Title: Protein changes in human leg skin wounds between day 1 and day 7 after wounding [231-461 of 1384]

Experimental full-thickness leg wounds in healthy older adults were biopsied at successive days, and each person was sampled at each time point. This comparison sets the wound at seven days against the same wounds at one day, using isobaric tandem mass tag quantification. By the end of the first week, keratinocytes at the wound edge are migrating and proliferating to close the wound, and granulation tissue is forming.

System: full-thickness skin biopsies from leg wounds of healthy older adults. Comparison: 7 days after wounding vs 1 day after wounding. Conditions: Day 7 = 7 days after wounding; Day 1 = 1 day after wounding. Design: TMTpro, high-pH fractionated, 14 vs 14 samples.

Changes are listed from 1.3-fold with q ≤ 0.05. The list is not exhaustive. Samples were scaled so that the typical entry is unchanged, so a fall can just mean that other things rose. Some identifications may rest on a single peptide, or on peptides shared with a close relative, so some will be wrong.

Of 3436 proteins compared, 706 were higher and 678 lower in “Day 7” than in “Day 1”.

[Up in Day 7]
- Glucose 1,6-bisphosphate synthase (PGM2L1) [Q6PCE3]	2-fold, 9/9 agree, q=0.0001
- ERO1-like protein alpha (ERO1A) [Q96HE7]	2-fold, 14/14 agree, q=9e-11
- AMP deaminase 3 (AMPD3) [Q01432]	1.9-fold, 9/9 agree, q=0.0001
- Fibronectin (FN1) [P02751]	1.9-fold, 14/14 agree, q=6e-07
- Involucrin (IVL) [P07476]	1.9-fold, 14/14 agree, q=8e-08
- Carbonic anhydrase 3 (CA3) [P07451]	1.9-fold, 9/9 agree, q=6e-05
- Diacylglycerol lipase-beta (DAGLB) [Q8NCG7]	1.9-fold, 10/10 agree, q=0.0001
- Stromelysin-2 (MMP10) [P09238]	1.9-fold, 14/14 agree, q=1e-06
- Cornifin-A (SPRR1A) [P35321]	1.9-fold, 14/14 agree, q=1e-05
- Cytochrome b-245 light chain (CYBA) [P13498]	1.9-fold, 14/14 agree, q=3e-06
- 55 kDa erythrocyte membrane protein (MPP1) [Q00013]	1.9-fold, 14/14 agree, q=1e-09
- Cysteine-rich secretory protein 3 (CRISP3) [P54108]	1.9-fold, 12/14 agree, q=0.0004
- von Willebrand factor A domain-containing protein 1 (VWA1) [Q6PCB0]	1.9-fold, 7/9 agree, q=0.001
- Peptidyl-prolyl cis-trans isomerase FKBP11 (FKBP11) [Q9NYL4]	1.9-fold, 10/10 agree, q=6e-08
- Importin-7 (IPO7) [O95373]	1.9-fold, 14/14 agree, q=3e-11
- Bactericidal permeability-increasing protein (BPI) [P17213]	1.9-fold, 14/14 agree, q=1e-07
- Glia maturation factor gamma (GMFG) [O60234]	1.9-fold, 14/14 agree, q=4e-12
- Vitamin K epoxide reductase complex subunit 1-like protein 1 (VKORC1L1) [Q8N0U8]	1.9-fold, 12/14 agree, q=0.0008
- Serpin B10 (SERPINB10) [P48595]	1.9-fold, 13/14 agree, q=2e-05
- Ras-related C3 botulinum toxin substrate 2 (RAC2) [P15153]	1.9-fold, 14/14 agree, q=7e-09
- Ras-related protein Rab-13 (RAB13) [P51153]	1.9-fold, 9/9 agree, q=4e-05
- Synaptobrevin homolog YKT6 (YKT6) [O15498]	1.9-fold, 14/14 agree, q=6e-08
- Gamma-interferon-inducible lysosomal thiol reductase (IFI30) [P13284]	1.9-fold, 14/14 agree, q=2e-08
- Actin-related protein 2/3 complex subunit 1B (ARPC1B) [O15143]	1.9-fold, 14/14 agree, q=1e-11
- E3 ubiquitin-protein ligase RNF123 (RNF123) [Q5XPI4]	1.9-fold, 8/9 agree, q=0.0001
- Serine/threonine-protein phosphatase 6 regulatory ankyrin repeat subunit B (ANKRD44) [Q8N8A2]	1.9-fold, 9/9 agree, q=4e-05
- Amino acid transporter heavy chain SLC3A2 (SLC3A2) [P08195]	1.9-fold, 14/14 agree, q=1e-09
- Glucose-6-phosphate 1-dehydrogenase (G6PD) [P11413]	1.9-fold, 14/14 agree, q=1e-08
- Protein-glutamine gamma-glutamyltransferase 2 (TGM2) [P21980]	1.9-fold, 13/14 agree, q=4e-06
- Cysteine and histidine-rich domain-containing protein 1 (CHORDC1) [Q9UHD1]	1.9-fold, 9/9 agree, q=4e-07
- Ankyrin repeat domain-containing protein 65 (ANKRD65) [E5RJM6]	1.8-fold, 9/9 agree, q=0.001
- Zinc finger protein ZPR1 (ZPR1) [O75312]	1.8-fold, 14/14 agree, q=7e-08
- UDP-sugar transporter protein SLC35A5 (SLC35A5) [Q9BS91]	1.8-fold, 8/9 agree, q=0.004
- Complement C4-A (C4A) [P0C0L4]	1.8-fold, 13/14 agree, q=0.0004
- Transmembrane 9 superfamily member 2 (TM9SF2) [Q99805]	1.8-fold, 14/14 agree, q=3e-07
- Coactosin-like protein (COTL1) [Q14019]	1.8-fold, 14/14 agree, q=2e-11
- Importin-5 (IPO5) [O00410]	1.8-fold, 14/14 agree, q=3e-10
- Heat shock protein 105 kDa (HSPH1) [Q92598]	1.8-fold, 14/14 agree, q=3e-10
- Unconventional myosin-X (MYO10) [Q9HD67]	1.8-fold, 13/14 agree, q=6e-05
- 2'-5'-oligoadenylate synthase 3 (OAS3) [Q9Y6K5]	1.8-fold, 9/9 agree, q=0.0004
- Ubiquitin-associated domain-containing protein 1 (UBAC1) [Q9BSL1]	1.8-fold, 11/14 agree, q=0.0002
- Ubiquitin-conjugating enzyme E2 variant 1 (UBE2V1) [Q13404]	1.8-fold, 14/14 agree, q=1e-09
- NADH-ubiquinone oxidoreductase chain 2 (MT-ND2) [P03891]	1.8-fold, 9/9 agree, q=0.0001
- Ras-related protein Rab-3D (RAB3D) [O95716]	1.8-fold, 14/14 agree, q=9e-08
- Keratinocyte differentiation-associated protein (KRTDAP) [P60985]	1.8-fold, 12/14 agree, q=0.002
- Chitotriosidase-1 (CHIT1) [Q13231]	1.8-fold, 13/14 agree, q=0.0002
- Proliferating cell nuclear antigen (PCNA) [P12004]	1.8-fold, 14/14 agree, q=5e-10
- Immunoglobulin heavy constant mu (IGHM) [P01871]	1.8-fold, 14/14 agree, q=2e-05
- Monocarboxylate transporter 4 (SLC16A3) [O15427]	1.8-fold, 9/9 agree, q=4e-05
- Interstitial collagenase (MMP1) [P03956]	1.8-fold, 7/9 agree, q=0.003
- Integrin alpha-IIb (ITGA2B) [P08514]	1.8-fold, 14/14 agree, q=0.0003
- Tyrosine-protein kinase Lyn (LYN) [P07948]	1.8-fold, 13/14 agree, q=1e-05
- Nucleolar RNA helicase 2 (DDX21) [Q9NR30]	1.8-fold, 14/14 agree, q=2e-08
- Phosphatidylinositol-glycan-specific phospholipase D (GPLD1) [P80108]	1.8-fold, 9/10 agree, q=0.0004
- Nuclear receptor-binding protein (NRBP1) [Q9UHY1]	1.8-fold, 14/14 agree, q=1e-07
- Apolipoprotein C-II (APOC2) [P02655]	1.8-fold, 14/14 agree, q=3e-06
- Desmoglein-3 (DSG3) [P32926]	1.8-fold, 14/14 agree, q=4e-08
- WD repeat-containing protein 37 (WDR37) [Q9Y2I8]	1.8-fold, 9/9 agree, q=0.0001
- Flavin reductase (NADPH) (BLVRB) [P30043]	1.8-fold, 14/14 agree, q=2e-07
- Glycine--tRNA ligase (GARS1) [P41250]	1.8-fold, 14/14 agree, q=2e-08
- Protein unc-13 homolog D (UNC13D) [Q70J99]	1.8-fold, 8/9 agree, q=0.0003
- Neutrophil cytosol factor 4 (NCF4) [Q15080]	1.7-fold, 14/14 agree, q=3e-07
- Neprilysin (MME) [P08473]	1.7-fold, 14/14 agree, q=3e-07
- Plasminogen activator inhibitor 2 (SERPINB2) [P05120]	1.7-fold, 14/14 agree, q=1e-07
- Isoleucine--tRNA ligase, cytoplasmic (IARS1) [P41252]	1.7-fold, 14/14 agree, q=3e-09
- Synaptojanin-2-binding protein (SYNJ2BP) [P57105]	1.7-fold, 10/10 agree, q=1e-05
- Cathepsin B (CTSB) [P07858]	1.7-fold, 13/14 agree, q=1e-05
- Integrin alpha-M (ITGAM) [P11215]	1.7-fold, 13/14 agree, q=5e-05
- Fatty acid-binding protein 5 (FABP5) [Q01469]	1.7-fold, 13/14 agree, q=3e-05
- High mobility group protein B2 (HMGB2) [P26583]	1.7-fold, 13/14 agree, q=1e-05
- Mannosyl-oligosaccharide glucosidase (MOGS) [Q13724]	1.7-fold, 10/10 agree, q=2e-06
- Neutral cholesterol ester hydrolase 1 (NCEH1) [Q6PIU2]	1.7-fold, 14/14 agree, q=4e-07
- Major vault protein (MVP) [Q14764]	1.7-fold, 14/14 agree, q=7e-10
- Thy-1 membrane glycoprotein (THY1) [P04216]	1.7-fold, 12/14 agree, q=2e-05
- E3 ubiquitin-protein ligase TRIM22 (TRIM22) [Q8IYM9]	1.7-fold, 9/9 agree, q=0.0007
- Phospholipid transfer protein (PLTP) [P55058]	1.7-fold, 10/10 agree, q=2e-06
- Gem-associated protein 5 (GEMIN5) [Q8TEQ6]	1.7-fold, 13/14 agree, q=2e-05
- Multifunctional procollagen lysine hydroxylase and glycosyltransferase LH3 (PLOD3) [O60568]	1.7-fold, 13/14 agree, q=4e-06
- Complement C5 (C5) [P01031]	1.7-fold, 14/14 agree, q=5e-07
- Immunoglobulin lambda variable 1-51 (IGLV1-51) [P01701]	1.7-fold, 13/14 agree, q=0.0007
- Tyrosine-protein phosphatase non-receptor type 1 (PTPN1) [P18031]	1.7-fold, 13/14 agree, q=3e-07
- Apolipoprotein C-III (APOC3) [P02656]	1.7-fold, 14/14 agree, q=4e-05
- Serine hydroxymethyltransferase, mitochondrial (SHMT2) [P34897]	1.7-fold, 14/14 agree, q=5e-11
- Tyrosine-protein kinase CSK (CSK) [P41240]	1.7-fold, 14/14 agree, q=7e-09
- Haptoglobin-related protein (HPR) [P00739]	1.7-fold, 14/14 agree, q=0.0002
- Ferritin light chain (FTL) [P02792]	1.7-fold, 12/14 agree, q=0.002
- Receptor-type tyrosine-protein phosphatase C (PTPRC) [P08575]	1.7-fold, 14/14 agree, q=1e-06
- Actin-related protein 2/3 complex subunit 2 (ARPC2) [O15144]	1.7-fold, 14/14 agree, q=2e-10
- V-type proton ATPase subunit d 1 (ATP6V0D1) [P61421]	1.7-fold, 14/14 agree, q=2e-08
- Tyrosine-protein kinase SYK (SYK) [P43405]	1.7-fold, 13/14 agree, q=7e-07
- DnaJ homolog subfamily C member 3 (DNAJC3) [Q13217]	1.7-fold, 14/14 agree, q=2e-12
- Protein FAM25G (FAM25G) [B3EWG6]	1.7-fold, 14/14 agree, q=2e-06
- Histone-arginine methyltransferase CARM1 (CARM1) [Q86X55]	1.7-fold, 14/14 agree, q=6e-08
- DNA replication licensing factor MCM6 (MCM6) [Q14566]	1.7-fold, 14/14 agree, q=6e-08
- Coagulation factor XIII B chain (F13B) [P05160]	1.7-fold, 14/14 agree, q=4e-07
- Alpha-synuclein (SNCA) [P37840]	1.7-fold, 13/14 agree, q=7e-05
- Ubiquitin-like protein ISG15 (ISG15) [P05161]	1.7-fold, 13/14 agree, q=5e-05
- Urokinase plasminogen activator surface receptor (PLAUR) [Q03405]	1.7-fold, 9/9 agree, q=3e-05
- Golgi-specific brefeldin A-resistance guanine nucleotide exchange factor 1 (GBF1) [Q92538]	1.7-fold, 14/14 agree, q=6e-09
- Myb-binding protein 1A (MYBBP1A) [Q9BQG0]	1.7-fold, 14/14 agree, q=2e-07
- Golgi-associated plant pathogenesis-related protein 1 (GLIPR2) [Q9H4G4]	1.7-fold, 14/14 agree, q=1e-06
- Ras-related protein Rab-27A (RAB27A) [P51159]	1.7-fold, 8/9 agree, q=0.0002
- Multimerin-1 (MMRN1) [Q13201]	1.7-fold, 14/14 agree, q=3e-05
- Tubulin alpha-1C chain (TUBA1C) [Q9BQE3]	1.7-fold, 14/14 agree, q=1e-08
- Insulin-like growth factor-binding protein complex acid labile subunit (IGFALS) [P35858]	1.7-fold, 11/14 agree, q=0.0005
- Eukaryotic translation elongation factor 1 epsilon-1 (EEF1E1) [O43324]	1.7-fold, 14/14 agree, q=8e-07
- Platelet basic protein (PPBP) [P02775]	1.7-fold, 14/14 agree, q=0.0007
- Complement C3 (C3) [P01024]	1.7-fold, 14/14 agree, q=3e-06
- Voltage-gated potassium channel subunit beta-2 (KCNAB2) [Q13303]	1.7-fold, 12/14 agree, q=2e-05
- Pantetheine hydrolase VNN2 (VNN2) [O95498]	1.7-fold, 14/14 agree, q=7e-07
- Thymidine phosphorylase (TYMP) [P19971]	1.7-fold, 12/14 agree, q=1e-05
- Peptidyl-prolyl cis-trans isomerase FKBP14 (FKBP14) [Q9NWM8]	1.7-fold, 9/9 agree, q=0.0009
- Phosphatidylinositol 5-phosphate 4-kinase type-2 alpha (PIP4K2A) [P48426]	1.7-fold, 14/14 agree, q=2e-08
- DNA topoisomerase 2-beta (TOP2B) [Q02880]	1.6-fold, 9/9 agree, q=2e-07
- Carboxypeptidase N subunit 2 (CPN2) [P22792]	1.6-fold, 14/14 agree, q=1e-06

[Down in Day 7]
- Single-pass membrane and coiled-coil domain-containing protein 1 (SMCO1) [Q147U7]	2.2-fold, 10/10 agree, q=0.0003
- Myosin light chain kinase, smooth muscle (MYLK) [Q15746]	2.2-fold, 14/14 agree, q=2e-06
- Heat shock-related 70 kDa protein 2 (HSPA2) [P54652]	2.2-fold, 14/14 agree, q=3e-12
- Pleiotrophin (PTN) [P21246]	2.2-fold, 10/10 agree, q=7e-07
- Synemin (SYNM) [O15061]	2.2-fold, 13/14 agree, q=3e-06
- Cysteine and glycine-rich protein 2 (CSRP2) [Q16527]	2.2-fold, 14/14 agree, q=7e-08
- Serum amyloid P-component (APCS) [P02743]	2.2-fold, 14/14 agree, q=1e-05
- Cystatin-M (CST6) [Q15828]	2.2-fold, 14/14 agree, q=8e-08
- Versican core protein (VCAN) [P13611]	2.2-fold, 14/14 agree, q=1e-09
- RNA binding motif protein, X-linked-like-1 (RBMXL1) [Q96E39]	2.1-fold, 10/10 agree, q=2e-07
- Y-box-binding protein 3 (YBX3) [P16989]	2.1-fold, 14/14 agree, q=2e-09
- Calpastatin (CAST) [P20810]	2.1-fold, 14/14 agree, q=3e-12
- LEM domain-containing protein 2 (LEMD2) [Q8NC56]	2.1-fold, 14/14 agree, q=5e-09
- Galectin-3 (LGALS3) [P17931]	2.1-fold, 14/14 agree, q=9e-12
- Trafficking regulator of GLUT4 1 (TRARG1) [Q8IXB3]	2.1-fold, 8/9 agree, q=0.01
- Histone H2A.V (H2AZ2) [Q71UI9]	2.1-fold, 14/14 agree, q=8e-09
- 7SK snRNA methylphosphate capping enzyme (MEPCE) [Q7L2J0]	2.1-fold, 14/14 agree, q=3e-07
- Heat shock protein beta-1 (HSPB1) [P04792]	2.1-fold, 14/14 agree, q=7e-11
- Transgelin (TAGLN) [Q01995]	2.1-fold, 13/14 agree, q=7e-06
- Keratin, type I cytoskeletal 18 (KRT18) [P05783]	2.1-fold, 14/14 agree, q=4e-06
- Telomerase RNA component interacting RNase (TRIR) [Q9BQ61]	2.1-fold, 14/14 agree, q=9e-10
- PC4 and SFRS1-interacting protein (PSIP1) [O75475]	2.1-fold, 14/14 agree, q=1e-09
- Band 4.1-like protein 2 (EPB41L2) [O43491]	2.1-fold, 14/14 agree, q=6e-12
- Uncharacterized protein C6orf132 (C6orf132) [Q5T0Z8]	2.1-fold, 10/10 agree, q=8e-07
- Prostaglandin-H2 D-isomerase (PTGDS) [P41222]	2.1-fold, 10/10 agree, q=3e-06
- CD99 antigen (CD99) [P14209]	2.1-fold, 14/14 agree, q=4e-08
- PRKC apoptosis WT1 regulator protein (PAWR) [Q96IZ0]	2.1-fold, 14/14 agree, q=5e-07
- Galectin-7 (LGALS7) [P47929]	2.1-fold, 14/14 agree, q=4e-09
- Caldesmon (CALD1) [Q05682]	2.1-fold, 14/14 agree, q=2e-07
- Sickle tail protein homolog (KIAA1217) [Q5T5P2]	2.1-fold, 14/14 agree, q=1e-09
- Lipoma-preferred partner (LPP) [Q93052]	2.1-fold, 14/14 agree, q=4e-09
- Protein kinase C and casein kinase substrate in neurons protein 3 (PACSIN3) [Q9UKS6]	2.1-fold, 10/10 agree, q=1e-09
- Neudesin (NENF) [Q9UMX5]	2-fold, 14/14 agree, q=3e-12
- Zinc finger C2HC domain-containing protein 1A (ZC2HC1A) [Q96GY0]	2-fold, 9/9 agree, q=5e-07
- Uncharacterized protein C1orf198 (C1orf198) [Q9H425]	2-fold, 14/14 agree, q=7e-07
- Beta-catenin-interacting protein 1 (CTNNBIP1) [Q9NSA3]	2-fold, 13/14 agree, q=5e-06
- Beta-glucuronidase (GUSB) [P08236]	2-fold, 14/14 agree, q=2e-08
- Caveolae-associated protein 1 (CAVIN1) [Q6NZI2]	2-fold, 14/14 agree, q=7e-10
- Mth938 domain-containing protein (AAMDC) [Q9H7C9]	2-fold, 14/14 agree, q=8e-09
- Proline-rich AKT1 substrate 1 (AKT1S1) [Q96B36]	2-fold, 8/9 agree, q=0.0001
- Hepatoma-derived growth factor (HDGF) [P51858]	2-fold, 14/14 agree, q=1e-09
- Cytochrome b-c1 complex subunit 7 (UQCRB) [P14927]	2-fold, 14/14 agree, q=1e-07
- Ribosyldihydronicotinamide dehydrogenase [quinone] (NQO2) [P16083]	2-fold, 14/14 agree, q=7e-07
- Guanine nucleotide-binding protein G(I)/G(S)/G(O) subunit gamma-12 (GNG12) [Q9UBI6]	2-fold, 14/14 agree, q=1e-10
- Deoxyribonuclease-2-alpha (DNASE2) [O00115]	2-fold, 14/14 agree, q=1e-09
- Protein FAM180B (FAM180B) [Q6P0A1]	2-fold, 14/14 agree, q=4e-06
- Translin (TSN) [Q15631]	2-fold, 14/14 agree, q=8e-11
- Hematopoietic prostaglandin D synthase (HPGDS) [O60760]	2-fold, 9/9 agree, q=2e-07
- Pterin-4-alpha-carbinolamine dehydratase (PCBD1) [P61457]	2-fold, 14/14 agree, q=4e-08
- Dipeptidyl peptidase 4 (DPP4) [P27487]	2-fold, 14/14 agree, q=2e-07
- Fatty acid-binding protein, heart (FABP3) [P05413]	2-fold, 14/14 agree, q=2e-06
- Synaptonemal complex protein 2 (SYCP2) [Q9BX26]	2-fold, 14/14 agree, q=1e-05
- Glycine cleavage system H protein, mitochondrial (GCSH) [P23434]	2-fold, 14/14 agree, q=2e-09
- Small ribosomal subunit protein uS19 (RPS15) [P62841]	2-fold, 14/14 agree, q=2e-05
- Tetranectin (CLEC3B) [P05452]	2-fold, 14/14 agree, q=2e-07
- Cofilin-2 (CFL2) [Q9Y281]	2-fold, 14/14 agree, q=2e-09
- Adrenodoxin, mitochondrial (FDX1) [P10109]	2-fold, 14/14 agree, q=5e-11
- Serine protease HTRA1 (HTRA1) [Q92743]	2-fold, 13/14 agree, q=2e-05
- Papilin (PAPLN) [O95428]	2-fold, 9/9 agree, q=2e-05
- Soluble scavenger receptor cysteine-rich domain-containing protein SSC5D (SSC5D) [A1L4H1]	2-fold, 14/14 agree, q=3e-09
- Microfibrillar-associated protein 5 (MFAP5) [Q13361]	1.9-fold, 13/14 agree, q=6e-07
- Rho guanine nucleotide exchange factor 17 (ARHGEF17) [Q96PE2]	1.9-fold, 9/9 agree, q=6e-05
- Lactoylglutathione lyase (GLO1) [Q04760]	1.9-fold, 14/14 agree, q=3e-09
- Prelamin-A/C (LMNA) [P02545]	1.9-fold, 14/14 agree, q=7e-12
- Periplakin (PPL) [O60437]	1.9-fold, 14/14 agree, q=3e-09
- Latent-transforming growth factor beta-binding protein 4 (LTBP4) [Q8N2S1]	1.9-fold, 10/14 agree, q=0.0003
- DnaJ homolog subfamily B member 2 (DNAJB2) [P25686]	1.9-fold, 14/14 agree, q=5e-10
- Raftlin (RFTN1) [Q14699]	1.9-fold, 14/14 agree, q=3e-07
- Heme-binding protein 2 (HEBP2) [Q9Y5Z4]	1.9-fold, 14/14 agree, q=6e-12
- LIM and calponin homology domains-containing protein 1 (LIMCH1) [Q9UPQ0]	1.9-fold, 14/14 agree, q=1e-08
- 28 kDa heat- and acid-stable phosphoprotein (PDAP1) [Q13442]	1.9-fold, 14/14 agree, q=6e-10
- Cdc42-interacting protein 4 (TRIP10) [Q15642]	1.9-fold, 12/14 agree, q=8e-06
- Interferon regulatory factor 2-binding protein 1 (IRF2BP1) [Q8IU81]	1.9-fold, 9/9 agree, q=0.0002
- High mobility group nucleosome-binding domain-containing protein 3 (HMGN3) [Q15651]	1.9-fold, 9/9 agree, q=4e-05
- Transmembrane glycoprotein NMB (GPNMB) [Q14956]	1.9-fold, 14/14 agree, q=6e-09
- Protein-glutamine gamma-glutamyltransferase E (TGM3) [Q08188]	1.9-fold, 14/14 agree, q=8e-08
- TBC1 domain family member 10B (TBC1D10B) [Q4KMP7]	1.9-fold, 10/10 agree, q=2e-05
- Isocitrate dehydrogenase [NAD] subunit gamma, mitochondrial (IDH3G) [P51553]	1.9-fold, 14/14 agree, q=9e-09
- ATPase inhibitor, mitochondrial (ATP5IF1) [Q9UII2]	1.9-fold, 14/14 agree, q=9e-10
- PDZ and LIM domain protein 4 (PDLIM4) [P50479]	1.9-fold, 13/14 agree, q=6e-09
- Fibulin-2 (FBLN2) [P98095]	1.9-fold, 14/14 agree, q=4e-09
- Calmodulin-like protein 5 (CALML5) [Q9NZT1]	1.9-fold, 14/14 agree, q=8e-08
- Band 4.1-like protein 1 (EPB41L1) [Q9H4G0]	1.9-fold, 9/9 agree, q=1e-06
- Large ribosomal subunit protein mL53 (MRPL53) [Q96EL3]	1.9-fold, 13/14 agree, q=7e-05
- Histone H4 (H4C1) [P62805]	1.9-fold, 14/14 agree, q=3e-06
- Alpha-endosulfine (ENSA) [O43768]	1.9-fold, 9/9 agree, q=1e-05
- Podocan (PODN) [Q7Z5L7]	1.9-fold, 14/14 agree, q=1e-07
- Sodium/potassium-transporting ATPase subunit beta-1 (ATP1B1) [P05026]	1.9-fold, 14/14 agree, q=4e-06
- Cold-inducible RNA-binding protein (CIRBP) [Q14011]	1.9-fold, 13/14 agree, q=2e-06
- Fibromodulin (FMOD) [Q06828]	1.9-fold, 14/14 agree, q=4e-07
- Dysbindin (DTNBP1) [Q96EV8]	1.9-fold, 13/14 agree, q=4e-06
- Sciellin (SCEL) [O95171]	1.9-fold, 14/14 agree, q=6e-07
- Dystroglycan 1 (DAG1) [Q14118]	1.9-fold, 10/10 agree, q=2e-05
- Probable ATP-dependent RNA helicase DDX23 (DDX23) [Q9BUQ8]	1.9-fold, 14/14 agree, q=2e-05
- Cellular retinoic acid-binding protein 1 (CRABP1) [P29762]	1.8-fold, 9/9 agree, q=7e-05
- Calcyphosin (CAPS) [Q13938]	1.8-fold, 14/14 agree, q=1e-06
- Periostin (POSTN) [Q15063]	1.8-fold, 14/14 agree, q=2e-08
- Dihydropyrimidinase-related protein 2 (DPYSL2) [Q16555]	1.8-fold, 14/14 agree, q=3e-11
- Chromobox protein homolog 1 (CBX1) [P83916]	1.8-fold, 12/14 agree, q=2e-05
- Putative phospholipase B-like 2 (PLBD2) [Q8NHP8]	1.8-fold, 14/14 agree, q=3e-10
- TP53-regulated inhibitor of apoptosis 1 (TRIAP1) [O43715]	1.8-fold, 9/9 agree, q=2e-06
- F-actin-uncapping protein LRRC16A (CARMIL1) [Q5VZK9]	1.8-fold, 10/10 agree, q=2e-07
- Myosin regulatory light polypeptide 9 (MYL9) [P24844]	1.8-fold, 14/14 agree, q=2e-06
- Sorting nexin-18 (SNX18) [Q96RF0]	1.8-fold, 14/14 agree, q=5e-10
- Cartilage oligomeric matrix protein (COMP) [P49747]	1.8-fold, 13/14 agree, q=4e-05
- Tensin-2 (TNS2) [Q63HR2]	1.8-fold, 14/14 agree, q=7e-08
- Gamma-synuclein (SNCG) [O76070]	1.8-fold, 13/14 agree, q=2e-05
- Zinc finger Ran-binding domain-containing protein 2 (ZRANB2) [O95218]	1.8-fold, 12/14 agree, q=1e-06
- Plasma membrane ascorbate-dependent reductase CYBRD1 (CYBRD1) [Q53TN4]	1.8-fold, 14/14 agree, q=2e-07
- Oxidation resistance protein 1 (OXR1) [Q8N573]	1.8-fold, 14/14 agree, q=2e-10
- C-X-C motif chemokine 14 (CXCL14) [O95715]	1.8-fold, 10/14 agree, q=0.03
- Hepatoma-derived growth factor-related protein 2 (HDGFL2) [Q7Z4V5]	1.8-fold, 13/14 agree, q=1e-06
- Nexilin (NEXN) [Q0ZGT2]	1.8-fold, 14/14 agree, q=2e-08
- Destrin (DSTN) [P60981]	1.8-fold, 14/14 agree, q=2e-10
- Major prion protein (PRNP) [P04156]	1.8-fold, 14/14 agree, q=4e-07
- Procollagen C-endopeptidase enhancer 1 (PCOLCE) [Q15113]	1.8-fold, 14/14 agree, q=9e-06